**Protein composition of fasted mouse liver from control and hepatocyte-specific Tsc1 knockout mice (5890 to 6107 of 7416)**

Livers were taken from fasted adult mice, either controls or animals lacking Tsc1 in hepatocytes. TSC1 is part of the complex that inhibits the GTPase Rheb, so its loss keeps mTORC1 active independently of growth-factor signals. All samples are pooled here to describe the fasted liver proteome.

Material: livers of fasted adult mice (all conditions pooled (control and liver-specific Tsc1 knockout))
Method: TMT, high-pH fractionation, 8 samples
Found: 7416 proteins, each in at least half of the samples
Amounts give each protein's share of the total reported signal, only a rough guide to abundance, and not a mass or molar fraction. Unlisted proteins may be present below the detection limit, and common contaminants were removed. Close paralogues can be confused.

gene	name	share (ppm)
Bid	BH3-interacting domain death agonist	15
Med12	Mediator of RNA polymerase II transcription subunit 12	15
Kct2	Keratinocyte-associated transmembrane protein 2	15
Imp3	U3 small nucleolar ribonucleoprotein protein IMP3	15
Scamp4	Secretory carrier-associated membrane protein 4	15
Pdgfrb	Platelet-derived growth factor receptor beta	15
Trim41	E3 ubiquitin-protein ligase TRIM41	15
Mmp9	Matrix metalloproteinase-9	15
Pdss2	All trans-polyprenyl-diphosphate synthase PDSS2	15
Pigg	Phosphatidylinositol glycan anchor biosynthesis, class G	15
Maged2	Melanoma-associated antigen D1	14
Znf281	Zinc finger protein 281	14
Cdc34	Ubiquitin-conjugating enzyme E2 R1	14
Ppig	Peptidyl-prolyl cis-trans isomerase G	14
Slc35b3	Adenosine 3'-phospho 5'-phosphosulfate transporter 2	14
Igfbp3	Insulin-like growth factor-binding protein 3	14
Fibp	Acidic fibroblast growth factor intracellular-binding protein	14
Phlda1	Pleckstrin homology-like domain family A member 1	14
Ighv1-22	Immunoglobulin heavy variable 1-22	14
Clic5	Chloride intracellular channel protein 5	14
Qsox2	Sulfhydryl oxidase 2	14
Snx15	Sorting nexin-15	14
Ms4a4d	Membrane-spanning 4-domains subfamily A member 4D	14
Lrp5	Low-density lipoprotein receptor-related protein 5	14
Nup43	Nucleoporin Nup43	14
P4ha2	Prolyl 4-hydroxylase subunit alpha-2	14
Cers6	Ceramide synthase 6	14
Igkv6-32	Immunoglobulin kappa variable 6-32	14
Clns1a	Methylosome subunit pICln	14
Rnf7	RING-box protein 2	14
Jak2	Tyrosine-protein kinase JAK2	14
Ddx28	Probable ATP-dependent RNA helicase DDX28	14
Galc	Galactocerebrosidase	14
Pvr	Poliovirus receptor	14
Soat1	Sterol O-acyltransferase 1	14
Acsl6	Long-chain-fatty-acid--CoA ligase 6	14
Q8C3W1	Uncharacterized protein C1orf198 homolog	14
Tnfaip2	Tumor necrosis factor alpha-induced protein 2	14
Sp1	Transcription factor Sp1	14
Ttyh2	Protein tweety homolog 2	14
Nectin3	Nectin-3	14
Uqcr10	Cytochrome b-c1 complex subunit 9	14
Samd1	Sterile alpha motif domain-containing protein 1	14
Arhgap24	Rho GTPase-activating protein 24	14
Rsl24d1	Probable ribosome biogenesis protein RLP24	14
Slc16a12	Monocarboxylate transporter 12	14
Srxn1	Sulfiredoxin-1	14
Med16	Mediator of RNA polymerase II transcription subunit 16	14
Mtmr3	Phosphatidylinositol-3,5-bisphosphate 3-phosphatase MTMR3	14
Npr1	Atrial natriuretic peptide receptor 1	14
Repin1	DNA-binding protein REPIN1	14
Mthfr	Methylenetetrahydrofolate reductase (NADPH)	14
Ndor1	NADPH-dependent diflavin oxidoreductase 1	14
Ighv1-4	Immunoglobulin heavy variable 1-4	14
Golt1a	Vesicle transport protein GOT1A	14
Dctn5	Dynactin subunit 5	14
R3hcc1l	Coiled-coil domain-containing protein R3HCC1L	14
Pla2g7	Platelet-activating factor acetylhydrolase	14
Synpo2	Synaptopodin-2	14
Dcun1d2	DCN1-like protein 2	14
Tenm3	Teneurin-3	14
Asah2	Neutral ceramidase	14
N4bp2l2	NEDD4-binding protein 2-like 2	14
Ube2e1	Ubiquitin-conjugating enzyme E2 E1	14
Usp45	Ubiquitin carboxyl-terminal hydrolase 45	14
Ifnar2	Interferon alpha/beta receptor 2	14
Ahr	Aryl hydrocarbon receptor	14
Nrbf2	Nuclear receptor-binding factor 2	14
Nsun6	tRNA (cytosine(72)-C(5))-methyltransferase NSUN6	14
Igkv13-84	Immunoglobulin kappa chain variable 13-84	14
Mgmt	Methylated-DNA--protein-cysteine methyltransferase	14
Nck2	Cytoplasmic protein NCK2	14
Irf2bp1	Interferon regulatory factor 2-binding protein 1	14
Scaf8	SR-related and CTD-associated factor 8	14
Wtap	Pre-mRNA-splicing regulator WTAP	14
Mpeg1	Macrophage-expressed gene 1 protein	14
Rfx1	MHC class II regulatory factor RFX1	14
Parp16	Protein mono-ADP-ribosyltransferase PARP16	14
Cyba	Cytochrome b-245 light chain	14
Lsm8	U6 snRNA-associated Sm-like protein LSm8	14
Numbl	Numb-like protein	14
Mcrip1	Mapk-regulated corepressor-interacting protein 1	14
Map1lc3a	Microtubule-associated protein 1 light chain 3 alpha	14
Pfkfb2	6-phosphofructo-2-kinase/fructose-2,6-bisphosphatase 2	14
Arhgap23	Rho GTPase-activating protein 23	14
Igkv6-13	Immunoglobulin kappa variable 6-13	14
Apba3	Amyloid-beta A4 precursor protein-binding family A member 3	14
Sparcl1	SPARC-like protein 1	14
Ddhd1	Phospholipase DDHD1	14
Vrk2	Serine/threonine-protein kinase VRK2	14
Impa2	Inositol monophosphatase 2	14
Selenoi	Ethanolaminephosphotransferase 1	14
Crtc2	CREB-regulated transcription coactivator 2	14
Treml1	Trem-like transcript 1 protein	14
Antxr2	Anthrax toxin receptor 2	14
S100a16	Protein S100-A16	14
Hamp/Hamp2	Hepcidin	14
Zmynd11	Zinc finger MYND domain-containing protein 11	14
Aasdhppt	L-aminoadipate-semialdehyde dehydrogenase-phosphopantetheinyl transferase	14
Slc66a2	Solute carrier family 66 member 2	14
Slc7a6os	Probable RNA polymerase II nuclear localization protein SLC7A6OS	14
Slc25a19	Mitochondrial thiamine pyrophosphate carrier	13
Slc12a2	Solute carrier family 12 member 2	13
Setd2	Histone-lysine N-methyltransferase SETD2	13
Zhx1	Zinc fingers and homeoboxes protein 1	13
Jmjd1c	Probable JmjC domain-containing histone demethylation protein 2C	13
Rarres2	Retinoic acid receptor responder protein 2	13
Sh3pxd2b	SH3 and PX domain-containing protein 2B	13
Shkbp1	SH3KBP1-binding protein 1	13
Hltf	Helicase-like transcription factor	13
Faim	Fas apoptotic inhibitory molecule 1	13
Igfbp1	Insulin-like growth factor-binding protein 1	13
Nob1	RNA-binding protein NOB1	13
Tmem87b	Transmembrane protein 87B	13
Wdr70	WD repeat-containing protein 70	13
P33monox	Putative monooxygenase p33MONOX	13
Top1mt	DNA topoisomerase I, mitochondrial	13
Mustn1	Musculoskeletal embryonic nuclear protein 1	13
Taf5	Transcription initiation factor TFIID subunit 5	13
Nkiras2	NF-kappa-B inhibitor-interacting Ras-like protein 2	13
Prps1l1	ribose-phosphate diphosphokinase	13
Snupn	Snurportin-1	13
Rad54l2	Helicase ARIP4	13
Vil1	Villin-1	13
Bet1l	BET1-like protein	13
Snrnp27	U4/U6.U5 small nuclear ribonucleoprotein 27 kDa protein	13
Rab29	Ras-related protein Rab-7L1	13
Rpl22l1	Ribosomal protein eL22-like 1	13
Eef1akmt1	EEF1A lysine methyltransferase 1	13
Tor2a	Torsin-2A	13
Ssbp3/Ssbp2	Single-stranded DNA-binding protein 3	13
Cyhr1	Cysteine and histidine-rich protein 1	13
Ppp1r3b	Protein phosphatase 1 regulatory subunit 3B	13
Tfe3	Transcription factor E3	13
Mettl16	RNA N(6)-adenosine-methyltransferase METTL16	13
Smim7	Small integral membrane protein 7	13
Rbl2	Retinoblastoma-like protein 2	13
Bcat2	Branched-chain-amino-acid aminotransferase, mitochondrial	13
Ube2b	Ubiquitin-conjugating enzyme E2 B	13
Anapc7	Anaphase-promoting complex subunit 7	13
Hps4	BLOC-3 complex member HPS4	13
Dlg3	Disks large homolog 3	13
Micall1	MICAL-like protein 1	13
Smurf2	E3 ubiquitin-protein ligase SMURF2	13
Vipr1	Vasoactive intestinal polypeptide receptor 1	13
Cyfip2	Cytoplasmic FMR1-interacting protein 2	13
Kif13a	Kinesin-like protein KIF13A	13
Bckdk	Branched-chain alpha-ketoacid dehydrogenase kinase	13
Fbxl4	F-box/LRR-repeat protein 4	13
Rbfox2/Rbfox1	RNA binding protein fox-1 homolog 2	13
Mzb1	Marginal zone B- and B1-cell-specific protein	13
Ctc1	CST complex subunit CTC1	13
Zyg11b	Protein zyg-11 homolog B	13
Ankrd44	Serine/threonine-protein phosphatase 6 regulatory ankyrin repeat subunit B	13
Tmem30b	Cell cycle control protein 50B	13
Mcm4	DNA replication licensing factor MCM4	13
Rnf2	E3 ubiquitin-protein ligase RING2	13
Smarcc1	SWI/SNF complex subunit SMARCC1	13
Chchd7	Coiled-coil-helix-coiled-coil-helix domain-containing protein 7	13
Mtmr14	Phosphatidylinositol-3,5-bisphosphate 3-phosphatase MTMR14	13
Dmap1	DNA methyltransferase 1-associated protein 1	13
Rbm7	RNA-binding protein 7	13
Fastkd1	FAST kinase domain-containing protein 1, mitochondrial	13
Map3k2	Mitogen-activated protein kinase kinase kinase 2	13
Mcrip2	MAPK regulated corepressor interacting protein 2	13
Rasal1	RasGAP-activating-like protein 1	13
Igkv4-63	Immunoglobulin kappa variable 4-63	13
Anp32b	Acidic leucine-rich nuclear phosphoprotein 32 family member B	13
App	Amyloid-beta precursor protein	13
Lsm6	U6 snRNA-associated Sm-like protein LSm6	13
Pde4d	3',5'-cyclic-AMP phosphodiesterase 4D	13
Tmem165	Putative divalent cation/proton antiporter TMEM165	13
Mgat5	Alpha-1,6-mannosylglycoprotein 6-beta-N-acetylglucosaminyltransferase A	13
R3hdm2	R3H domain-containing protein 2	13
Wdfy2	WD repeat and FYVE domain-containing protein 2	13
Phrf1	PHD and RING finger domain-containing protein 1	13
Ndrg3	Protein NDRG3	13
Smg5	Nonsense-mediated mRNA decay factor SMG5	13
Osbpl3	Oxysterol-binding protein-related protein 3	13
Snx21	Sorting nexin-21	13
Cnot8	CCR4-NOT transcription complex subunit 8	13
Nol10	Nucleolar protein 10	13
Cd2bp2	CD2 antigen cytoplasmic tail-binding protein 2	13
Nod1	Nucleotide-binding oligomerization domain-containing protein 1	13
Ppp4r3b	Serine/threonine-protein phosphatase 4 regulatory subunit 3B	13
Eva1a	Protein eva-1 homolog A	13
Dnajc22	DnaJ homolog subfamily C member 22	13
Dnttip1	Deoxynucleotidyltransferase terminal-interacting protein 1	13
Alg10b	Dol-P-Glc:Glc(2)Man(9)GlcNAc(2)-PP-Dol alpha-1,2-glucosyltransferase	13
Cdc26	Anaphase-promoting complex subunit CDC26	13
Ift140	Intraflagellar transport protein 140 homolog	13
Gucy1a2	Guanylate cyclase soluble subunit alpha-2	13
Serinc5	Serine incorporator 5	12
Cuta	Protein CutA	12
Timm22	Mitochondrial import inner membrane translocase subunit Tim22	12
Iglc2	Ig lambda-2 chain C region	12
Pdf	Peptide deformylase, mitochondrial	12
Natd1	Protein NATD1	12
Hk2	Hexokinase-2	12
Nebl	LIM zinc-binding domain-containing Nebulette	12
Fblim1	Filamin-binding LIM protein 1	12
Cdkn2c	Cyclin-dependent kinase 4 inhibitor C	12
TCAIM	T-cell activation inhibitor, mitochondrial	12
Agtr1a	Type-1 angiotensin II receptor A	12
Nme7	Nucleoside diphosphate kinase homolog 7	12
Casp12	Caspase-12	12
Trmt11	tRNA (guanine(10)-N(2))-methyltransferase TRMT11	12
Eif1ad	Probable RNA-binding protein EIF1AD	12
Bloc1s4	Biogenesis of lysosome-related organelles complex 1 subunit 4	12
Grpel2	GrpE protein homolog 2, mitochondrial	12
Ighv1-43	Immunoglobulin heavy variable V1-43	12
Morc2a	ATPase MORC2A	12
Noc4l	Nucleolar complex protein 4 homolog	12
Ackr1	Atypical chemokine receptor 1	12
Rbpj	Recombining binding protein suppressor of hairless	12
Igf1	Insulin-like growth factor 1	12
Ppp2cb	Serine/threonine-protein phosphatase 2A catalytic subunit beta isoform	12
Ccdc97	Coiled-coil domain-containing protein 97	12